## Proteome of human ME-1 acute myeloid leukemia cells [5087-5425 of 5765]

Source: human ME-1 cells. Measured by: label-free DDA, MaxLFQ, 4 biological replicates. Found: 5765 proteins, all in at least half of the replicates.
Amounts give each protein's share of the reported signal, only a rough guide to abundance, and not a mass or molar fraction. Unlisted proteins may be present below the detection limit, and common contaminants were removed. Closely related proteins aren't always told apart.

gene	description	amount (ppm)	detected_in
NSMCE4A	Non-structural maintenance of chromosomes element 4 homolog A	6	4/4
RICTOR	Rapamycin-insensitive companion of mTOR	6	4/4
ORC1	Origin recognition complex subunit 1	6	4/4
RBM38/RBM24	RNA-binding protein 38	6	4/4
BNIP2	BCL2/adenovirus E1B 19 kDa protein-interacting protein 2	6	4/4
RRP36	Ribosomal RNA processing protein 36 homolog	6	4/4
JADE2	E3 ubiquitin-protein ligase Jade-2	6	4/4
MCRS1	Microspherule protein 1	6	3/4
LRRC41	Leucine-rich repeat-containing protein 41	6	4/4
SHFL	Shiftless antiviral inhibitor of ribosomal frameshifting protein	6	3/4
PHACTR2	Phosphatase and actin regulator 2	6	4/4
POLR2K	DNA-directed RNA polymerases I, II, and III subunit RPABC4	6	3/4
DVL3	Segment polarity protein dishevelled homolog DVL-3	6	4/4
CCDC61	Centrosomal protein CCDC61	5.9	4/4
CRK	Adapter molecule crk	5.9	4/4
MKNK1	MAP kinase-interacting serine/threonine-protein kinase 1	5.9	4/4
INSR	Insulin receptor	5.9	4/4
GIPC3	PDZ domain-containing protein GIPC3	5.9	4/4
IL1RAP	Interleukin-1 receptor accessory protein	5.9	3/4
IGF1R	Insulin-like growth factor 1 receptor	5.9	3/4
CDK8	Cyclin-dependent kinase 8	5.9	2/4
GPR107	Protein GPR107	5.9	3/4
ATPAF2	ATP synthase mitochondrial F1 complex assembly factor 2	5.9	4/4
ZC4H2	Zinc finger C4H2 domain-containing protein	5.9	3/4
PSMG4	Proteasome assembly chaperone 4	5.9	4/4
GLTP	Glycolipid transfer protein	5.9	4/4
NOTCH2	Neurogenic locus notch homolog protein 2	5.8	4/4
SLC2A5	Solute carrier family 2, facilitated glucose transporter member 5	5.8	2/4
KANSL3	KAT8 regulatory NSL complex subunit 3	5.8	4/4
NRF1	Nuclear respiratory factor 1	5.8	3/4
FDX2	Ferredoxin-2, mitochondrial	5.8	3/4
CEP55	Centrosomal protein of 55 kDa	5.8	2/4
GIPC1	PDZ domain-containing protein GIPC1	5.8	4/4
ZCCHC9	Zinc finger CCHC domain-containing protein 9	5.8	4/4
OXNAD1	Oxidoreductase NAD-binding domain-containing protein 1	5.8	4/4
PRKRIP1	PRKR-interacting protein 1	5.8	4/4
TEFM	Transcription elongation factor, mitochondrial	5.8	3/4
AP5Z1	AP-5 complex subunit zeta-1	5.8	4/4
SFXN2	Sideroflexin-2	5.8	3/4
RPS6KA5	Ribosomal protein S6 kinase alpha-5	5.8	4/4
LENG8	Leukocyte receptor cluster member 8	5.8	4/4
POM121C	Nuclear envelope pore membrane protein POM 121C	5.8	4/4
SMDT1	Essential MCU regulator, mitochondrial	5.8	4/4
ATF7	Cyclic AMP-dependent transcription factor ATF-7	5.8	3/4
ESAM	Endothelial cell-selective adhesion molecule	5.7	4/4
RNPC3	RNA-binding region-containing protein 3	5.7	4/4
PDZD8	PDZ domain-containing protein 8	5.7	4/4
KLF13	Krueppel-like factor 13	5.7	4/4
AP1S1	AP-1 complex subunit sigma-1A	5.7	4/4
ZFC3H1	Zinc finger C3H1 domain-containing protein	5.7	4/4
TOR1B	Torsin-1B	5.7	4/4
GSTCD	Glutathione S-transferase C-terminal domain-containing protein	5.7	4/4
GALNS	N-acetylgalactosamine-6-sulfatase	5.7	4/4
ZC3H8	Zinc finger CCCH domain-containing protein 8	5.7	4/4
TWSG1	Twisted gastrulation protein homolog 1	5.7	3/4
ARL6IP6	ADP-ribosylation factor-like protein 6-interacting protein 6	5.7	3/4
TRNAU1AP	tRNA selenocysteine 1-associated protein 1	5.7	3/4
CD180	CD180 antigen	5.7	2/4
NUFIP1	FMR1-interacting protein NUFIP1	5.7	3/4
GTPBP3	5-taurinomethyluridine-[tRNA] synthase subunit GTPB3, mitochondrial	5.7	4/4
VMA12	Vacuolar ATPase assembly protein VMA12	5.7	4/4
C1orf52	UPF0690 protein C1orf52	5.7	3/4
NANP	N-acylneuraminate-9-phosphatase	5.7	4/4
MIB1	E3 ubiquitin-protein ligase MIB1	5.7	4/4
DERPC	Decreased expression in renal and prostate cancer protein	5.7	4/4
BLOC1S6	Biogenesis of lysosome-related organelles complex 1 subunit 6	5.6	2/4
FBXO45	F-box/SPRY domain-containing protein 1	5.6	4/4
HDAC8	Histone deacetylase 8	5.6	4/4
NARF	Nuclear prelamin A recognition factor	5.6	4/4
ST7	Suppressor of tumorigenicity 7 protein	5.6	4/4
ARL14EP	ARL14 effector protein	5.6	4/4
FAR2	Fatty acyl-CoA reductase 2	5.6	4/4
GGACT	Gamma-glutamylaminecyclotransferase	5.6	4/4
NFATC2IP	NFATC2-interacting protein	5.6	4/4
NF2	Merlin	5.6	3/4
MTMR9	Myotubularin-related protein 9	5.6	4/4
LPIN1	Phosphatidate phosphatase LPIN1	5.6	4/4
RP9	Retinitis pigmentosa 9 protein	5.6	4/4
SFXN1	Sideroflexin-1	5.6	3/4
ECE2	Endothelin-converting enzyme 2	5.5	4/4
GNA12	Guanine nucleotide-binding protein subunit alpha-12	5.5	4/4
TENT4B	Terminal nucleotidyltransferase 4B	5.5	4/4
RETREG2	Reticulophagy regulator 2	5.5	4/4
SPC25	Kinetochore protein Spc25	5.5	4/4
CNRIP1	CB1 cannabinoid receptor-interacting protein 1	5.5	2/4
PCBD2	Pterin-4-alpha-carbinolamine dehydratase 2	5.5	2/4
PRMT7	Protein arginine N-methyltransferase 7	5.5	2/4
SNX9	Sorting nexin-9	5.5	4/4
SLC4A7	Sodium bicarbonate cotransporter 3	5.5	4/4
THAP11	THAP domain-containing protein 11	5.5	4/4
SPTY2D1	Protein SPT2 homolog	5.5	2/4
DVL2	Segment polarity protein dishevelled homolog DVL-2	5.4	3/4
PTDSS2	Phosphatidylserine synthase 2	5.4	4/4
EXD2	Exonuclease 3'-5' domain-containing protein 2	5.4	3/4
MLLT10	Protein AF-10	5.4	4/4
NAB2	NGFI-A-binding protein 2	5.4	3/4
TRAPPC10	Trafficking protein particle complex subunit 10	5.4	4/4
STK11IP	Serine/threonine-protein kinase 11-interacting protein	5.4	3/4
TLR2	Toll-like receptor 2	5.4	4/4
CHCHD10	Coiled-coil-helix-coiled-coil-helix domain-containing protein 10, mitochondrial	5.4	2/4
PGS1	CDP-diacylglycerol--glycerol-3-phosphate 3-phosphatidyltransferase, mitochondrial	5.4	4/4
NECTIN2	Nectin-2	5.4	4/4
NAA30	N-alpha-acetyltransferase 30	5.4	3/4
SLC29A2	Equilibrative nucleoside transporter 2	5.4	4/4
EFNB1	Ephrin-B1	5.4	4/4
RC3H1	Roquin-1	5.4	4/4
KNL1	Outer kinetochore KNL1 complex subunit KNL1	5.4	3/4
INO80C	INO80 complex subunit C	5.4	4/4
OAS3	2'-5'-oligoadenylate synthase 3	5.4	4/4
CCNB2	G2/mitotic-specific cyclin-B2	5.4	4/4
EPC1	Enhancer of polycomb homolog 1	5.4	3/4
INTS15	Integrator complex subunit 15	5.3	3/4
HUS1	Checkpoint protein HUS1	5.3	4/4
BLOC1S1	Biogenesis of lysosome-related organelles complex 1 subunit 1	5.3	4/4
IFT122	Intraflagellar transport protein 122 homolog	5.3	3/4
MAD2L1BP	MAD2L1-binding protein	5.3	4/4
FBN2	Fibrillin-2	5.3	2/4
PIP5K1A	Phosphatidylinositol 4-phosphate 5-kinase type-1 alpha	5.3	2/4
MED10	Mediator of RNA polymerase II transcription subunit 10	5.3	4/4
MAP4K1	Mitogen-activated protein kinase kinase kinase kinase 1	5.3	4/4
PPP1R12C	Protein phosphatase 1 regulatory subunit 12C	5.3	4/4
ABHD15	Protein ABHD15	5.3	3/4
UCKL1	Uridine-cytidine kinase-like 1	5.3	4/4
RAVER2	Ribonucleoprotein PTB-binding 2	5.3	4/4
SHTN1	Shootin-1	5.3	2/4
SLC30A6	Zinc transporter 6	5.3	4/4
GDAP1	Ganglioside-induced differentiation-associated protein 1	5.3	4/4
VRK2	Serine/threonine-protein kinase VRK2	5.3	4/4
CDC20	Cell division cycle protein 20 homolog	5.2	3/4
EAF1	ELL-associated factor 1	5.2	3/4
CD320	CD320 antigen	5.2	3/4
CERS1	Ceramide synthase 1	5.2	4/4
TRIP10	Cdc42-interacting protein 4	5.2	4/4
NAXD	ATP-dependent (S)-NAD(P)H-hydrate dehydratase	5.2	4/4
MAPK9	Mitogen-activated protein kinase 9	5.2	4/4
MGMT	Methylated-DNA--protein-cysteine methyltransferase	5.2	4/4
SEPSECS	O-phosphoseryl-tRNA(Sec) selenium transferase	5.2	4/4
RAB11FIP3	Rab11 family-interacting protein 3	5.2	4/4
PROCR	Endothelial protein C receptor	5.2	3/4
NOMO1	BOS complex subunit NOMO1	5.2	3/4
GNPTAB	N-acetylglucosamine-1-phosphotransferase subunits alpha/beta	5.2	4/4
EXOSC1	Exosome complex component CSL4	5.2	2/4
PGPEP1	Pyroglutamyl-peptidase 1	5.2	3/4
BCL10	B-cell lymphoma/leukemia 10	5.1	3/4
OBI1	ORC ubiquitin ligase 1	5.1	3/4
CDC34	Ubiquitin-conjugating enzyme E2 R1	5.1	4/4
NCOA3	Nuclear receptor coactivator 3	5.1	3/4
AGO3	Protein argonaute-3	5.1	4/4
ATG9A	Autophagy-related protein 9A	5.1	3/4
TRMU	Mitochondrial tRNA-specific 2-thiouridylase 1	5.1	4/4
L3HYPDH	Trans-3-hydroxy-L-proline dehydratase	5.1	4/4
NCOA6	Nuclear receptor coactivator 6	5.1	4/4
KDM5A	Lysine-specific demethylase 5A	5.1	3/4
SLC15A4	Solute carrier family 15 member 4	5.1	4/4
TMEM59	Transmembrane protein 59	5.1	3/4
ZNF121	Zinc finger protein 121	5.1	4/4
TRADD	Tumor necrosis factor receptor type 1-associated DEATH domain protein	5.1	3/4
ZNF131	Zinc finger protein 131	5.1	4/4
BCL7A	B-cell CLL/lymphoma 7 protein family member A	5.1	2/4
ZMYND11	Zinc finger MYND domain-containing protein 11	5.1	4/4
RNASEL	2-5A-dependent ribonuclease	5	4/4
CLYBL	Citramalyl-CoA lyase, mitochondrial	5	4/4
RAB33B	Ras-related protein Rab-33B	5	4/4
GABARAP	Gamma-aminobutyric acid receptor-associated protein	5	3/4
ORMDL2	ORM1-like protein 2	5	4/4
DDA1	DET1- and DDB1-associated protein 1	5	3/4
SIRT3	NAD-dependent protein deacetylase sirtuin-3, mitochondrial	5	4/4
RYBP	RING1 and YY1-binding protein	5	2/4
MTMR1	Phosphatidylinositol-3-phosphate phosphatase MTMR1	5	4/4
MAN1A2	Mannosyl-oligosaccharide 1,2-alpha-mannosidase IB	5	4/4
HECTD4	Probable E3 ubiquitin-protein ligase HECTD4	5	2/4
TANK	TRAF family member-associated NF-kappa-B activator	4.9	3/4
ALKBH4	Alpha-ketoglutarate-dependent dioxygenase alkB homolog 4	4.9	4/4
YES1	Tyrosine-protein kinase Yes	4.9	2/4
ALAS1	5-aminolevulinate synthase, non-specific, mitochondrial	4.9	3/4
LIN54	Protein lin-54 homolog	4.9	4/4
RIOK3	Serine/threonine-protein kinase RIO3	4.9	4/4
WDR7	WD repeat-containing protein 7	4.9	4/4
SV2A	Synaptic vesicle glycoprotein 2A	4.9	3/4
FAR1	Fatty acyl-CoA reductase 1	4.9	3/4
LYL1	Protein lyl-1	4.9	3/4
ESS2	Splicing factor ESS-2 homolog	4.9	3/4
ALG10/ALG10B	Dol-P-Glc:Glc(2)Man(9)GlcNAc(2)-PP-Dol alpha-1,2-glucosyltransferase	4.9	4/4
SUPT4H1	Transcription elongation factor SPT4	4.9	2/4
MTRES1	Mitochondrial transcription rescue factor 1	4.9	4/4
LYRM2	LYR motif-containing protein 2	4.8	3/4
HSBP1	Heat shock factor-binding protein 1	4.8	2/4
SLC25A46	Mitochondrial outer membrane protein SLC25A46	4.8	3/4
BCL7B	B-cell CLL/lymphoma 7 protein family member B	4.8	3/4
OSBPL2	Oxysterol-binding protein-related protein 2	4.8	4/4
CAMLG	Guided entry of tail-anchored proteins factor CAMLG	4.8	4/4
IFIT3	Interferon-induced protein with tetratricopeptide repeats 3	4.8	2/4
ABHD6	Monoacylglycerol lipase ABHD6	4.8	3/4
GSTM4	Glutathione S-transferase Mu 4	4.8	3/4
TMEM222	Transmembrane protein 222	4.8	4/4
C2CD2L	Phospholipid transfer protein C2CD2L	4.8	3/4
C5orf22	UPF0489 protein C5orf22	4.8	4/4
ZNF579	Zinc finger protein 579	4.8	3/4
CYBB	NADPH oxidase 2	4.8	3/4
WEE1	Wee1-like protein kinase	4.8	3/4
BAZ2B	Bromodomain adjacent to zinc finger domain protein 2B	4.8	3/4
RNASEH1	Ribonuclease H1	4.8	4/4
SLC9A7	Sodium/hydrogen exchanger 7	4.8	4/4
PAK4	Serine/threonine-protein kinase PAK 4	4.8	4/4
ELOVL5	Very long chain fatty acid elongase 5	4.7	4/4
JAK2	Tyrosine-protein kinase JAK2	4.7	3/4
NF1	Neurofibromin	4.7	3/4
GTSE1	G2 and S phase-expressed protein 1	4.7	2/4
BUB1B	Mitotic checkpoint serine/threonine-protein kinase BUB1 beta	4.7	4/4
MRFAP1	MORF4 family-associated protein 1	4.7	3/4
CENPM	Centromere protein M	4.7	4/4
NT5DC1	5'-nucleotidase domain-containing protein 1	4.7	4/4
NUP42	Nucleoporin NUP42	4.7	3/4
GINS2	DNA replication complex GINS protein PSF2	4.7	3/4
CTU2	Cytoplasmic tRNA 2-thiolation protein 2	4.7	3/4
BEND3	BEN domain-containing protein 3	4.7	3/4
SIGIRR	Single Ig IL-1-related receptor	4.7	4/4
ZNF362	Zinc finger protein 362	4.7	4/4
GALNT14	Polypeptide N-acetylgalactosaminyltransferase 14	4.6	3/4
GPATCH1	G patch domain-containing protein 1	4.6	4/4
SLC35B1	Solute carrier family 35 member B1	4.6	4/4
HDHD3	Haloacid dehalogenase-like hydrolase domain-containing protein 3	4.6	3/4
CRIP2	Cysteine-rich protein 2	4.6	4/4
EMC4	ER membrane protein complex subunit 4	4.6	4/4
MUL1	Mitochondrial ubiquitin ligase activator of NFKB 1	4.6	4/4
TCF25	Ribosome quality control complex subunit TCF25	4.6	3/4
LENG1	Leukocyte receptor cluster member 1	4.6	4/4
CYFIP2	Cytoplasmic FMR1-interacting protein 2	4.6	4/4
ZBTB44	Zinc finger and BTB domain-containing protein 44	4.6	4/4
PKNOX1	Homeobox protein PKNOX1	4.6	4/4
GNG10/DNAJC25	Guanine nucleotide-binding protein G(I)/G(S)/G(O) subunit gamma-10	4.6	2/4
YOD1	Ubiquitin thioesterase OTU1	4.6	4/4
FCHO2	F-BAR domain only protein 2	4.6	4/4
MRPS21	Small ribosomal subunit protein bS21m	4.6	4/4
TNFRSF1A	Tumor necrosis factor receptor superfamily member 1A	4.6	2/4
METTL2B/METTL2A	tRNA N(3)-cytidine methyltransferase METTL2B	4.5	2/4
ZDHHC2	Palmitoyltransferase ZDHHC2	4.5	3/4
KANSL2	KAT8 regulatory NSL complex subunit 2	4.5	3/4
PRR11	Proline-rich protein 11	4.5	4/4
STON1	Stonin-1	4.5	2/4
SIN3B	Paired amphipathic helix protein Sin3b	4.5	4/4
R3HCC1	R3H and coiled-coil domain-containing protein 1	4.5	3/4
PLXND1	Plexin-D1	4.5	4/4
OXLD1	Oxidoreductase-like domain-containing protein 1	4.5	2/4
SPRYD7	SPRY domain-containing protein 7	4.5	4/4
FBXL8	F-box/LRR-repeat protein 8	4.5	4/4
MICU1	Calcium uptake protein 1, mitochondrial	4.5	2/4
TASOR2	Protein TASOR 2	4.5	4/4
CKAP2L	Cytoskeleton-associated protein 2-like	4.4	3/4
KIF14	Kinesin-like protein KIF14	4.4	4/4
ORAI1	Calcium release-activated calcium channel protein 1	4.4	2/4
WDR73	Integrator complex assembly factor WDR73	4.4	4/4
GLT8D1	Glycosyltransferase 8 domain-containing protein 1	4.4	4/4
MCRIP2	MAPK regulated corepressor interacting protein 2	4.4	3/4
CABIN1	Calcineurin-binding protein cabin-1	4.4	2/4
UBN1	Ubinuclein-1	4.4	2/4
INPP5K	Inositol polyphosphate 5-phosphatase K	4.4	4/4
HPS3	BLOC-2 complex member HPS3	4.4	4/4
DDX19B	ATP-dependent RNA helicase DDX19B	4.4	2/4
PHF21A	PHD finger protein 21A	4.4	4/4
HIGD1A	HIG1 domain family member 1A, mitochondrial	4.4	3/4
BLTP3B	Bridge-like lipid transfer protein family member 3B	4.4	3/4
ARHGAP27	Rho GTPase-activating protein 27	4.3	4/4
ZDHHC20	Palmitoyltransferase ZDHHC20	4.3	3/4
MED21	Mediator of RNA polymerase II transcription subunit 21	4.3	4/4
ATG2B	Autophagy-related protein 2 homolog B	4.3	4/4
MTG2	Mitochondrial ribosome-associated GTPase 2	4.3	4/4
DPH2	2-(3-amino-3-carboxypropyl)histidine synthase subunit 2	4.3	2/4
PLAUR	Urokinase plasminogen activator surface receptor	4.3	4/4
SMAD5	Mothers against decapentaplegic homolog 5	4.3	4/4
MSL1	Male-specific lethal 1 homolog	4.3	3/4
ADCK5	Uncharacterized aarF domain-containing protein kinase 5	4.3	4/4
TWF1	Twinfilin-1	4.3	4/4
CLK2	Dual specificity protein kinase CLK2	4.3	4/4
GPN3	GPN-loop GTPase 3	4.3	4/4
BRD9	Bromodomain-containing protein 9	4.3	3/4
NADK	NAD kinase	4.3	4/4
RAB6B	Ras-related protein Rab-6B	4.2	3/4
KCNN4	Intermediate conductance calcium-activated potassium channel protein 4	4.2	4/4
ZNRF2	E3 ubiquitin-protein ligase ZNRF2	4.2	4/4
ZFX/ZFY	Zinc finger X-chromosomal protein	4.2	4/4
ING5	Inhibitor of growth protein 5	4.2	3/4
WDFY1	WD repeat and FYVE domain-containing protein 1	4.2	4/4
AKT1S1	Proline-rich AKT1 substrate 1	4.2	3/4
SLC20A2	Sodium-dependent phosphate transporter 2	4.2	4/4
CRELD2	Protein disulfide isomerase CRELD2	4.2	2/4
MED18	Mediator of RNA polymerase II transcription subunit 18	4.1	4/4
EHD2	EH domain-containing protein 2	4.1	4/4
PDE6D	Retinal rod rhodopsin-sensitive cGMP 3',5'-cyclic phosphodiesterase subunit delta	4.1	3/4
CDC7	Cell division cycle 7-related protein kinase	4.1	3/4
TYW1/TYW1B	S-adenosyl-L-methionine-dependent tRNA 4-demethylwyosine synthase TYW1	4.1	3/4
CEP97	Centrosomal protein of 97 kDa	4.1	2/4
ATF6B	Cyclic AMP-dependent transcription factor ATF-6 beta	4.1	4/4
C1orf174	UPF0688 protein C1orf174	4.1	2/4
ZFYVE1	Zinc finger FYVE domain-containing protein 1	4.1	3/4
HSPG2	Basement membrane-specific heparan sulfate proteoglycan core protein	4.1	3/4
PIK3CG	Phosphatidylinositol 4,5-bisphosphate 3-kinase catalytic subunit gamma isoform	4.1	3/4
BOLA1	BolA-like protein 1	4.1	4/4
CD101	Immunoglobulin superfamily member 2	4.1	2/4
POFUT2	GDP-fucose protein O-fucosyltransferase 2	4.1	4/4
FBRSL1	Fibrosin-1-like protein	4.1	4/4
PFKFB3	6-phosphofructo-2-kinase/fructose-2,6-bisphosphatase 3	4	2/4
NRXN2	Neurexin-2	4	4/4
IGFBP7	Insulin-like growth factor-binding protein 7	4	3/4
TOPBP1	DNA topoisomerase 2-binding protein 1	4	3/4
TP53	Cellular tumor antigen p53	4	2/4
BIN3	Bridging integrator 3	4	3/4
HMMR	Hyaluronan mediated motility receptor	4	4/4
SOWAHD	Ankyrin repeat domain-containing protein SOWAHD	4	4/4
TENT2	Poly(A) RNA polymerase GLD2	4	3/4
AK1	Adenylate kinase isoenzyme 1	4	4/4
MTHFSD	Methenyltetrahydrofolate synthase domain-containing protein	4	3/4
PTPRJ	Receptor-type tyrosine-protein phosphatase eta	3.9	2/4
RNF138	E3 ubiquitin-protein ligase RNF138	3.9	2/4
NLRP2	NACHT, LRR and PYD domains-containing protein 2	3.9	4/4
ZNF581	Zinc finger protein 581	3.9	4/4
IQCB1	IQ calmodulin-binding motif-containing protein 1	3.9	4/4
PIK3R2	Phosphatidylinositol 3-kinase regulatory subunit beta	3.9	2/4
TIMP1	Metalloproteinase inhibitor 1	3.9	4/4
MED11	Mediator of RNA polymerase II transcription subunit 11	3.9	4/4
RAB31	Ras-related protein Rab-31	3.9	4/4
IDUA	Alpha-L-iduronidase	3.9	4/4
NCBP2AS2	Protein NCBP2AS2	3.9	4/4
ORMDL3	ORM1-like protein 3	3.9	4/4
RPP25L	Ribonuclease P protein subunit p25-like protein	3.9	4/4
RNF168	E3 ubiquitin-protein ligase RNF168	3.9	4/4
FAM117A	Protein FAM117A	3.9	3/4
APOBEC3G	DNA dC->dU-editing enzyme APOBEC-3G	3.9	3/4
CSRP2	Cysteine and glycine-rich protein 2	3.9	2/4
MICAL3	[F-actin]-monooxygenase MICAL3	3.9	4/4
ZNF292	Zinc finger protein 292	3.9	3/4
SDK2	Protein sidekick-2	3.8	3/4
TOP3A	DNA topoisomerase 3-alpha	3.8	3/4
PRMT9	Protein arginine N-methyltransferase 9	3.8	4/4
CBFA2T3	Protein CBFA2T3	3.8	3/4
MRM2	rRNA methyltransferase 2, mitochondrial	3.8	4/4
TOMM6	Mitochondrial import receptor subunit TOM6 homolog	3.8	4/4
ATG12	Ubiquitin-like protein ATG12	3.8	4/4
HCK	Tyrosine-protein kinase HCK	3.8	4/4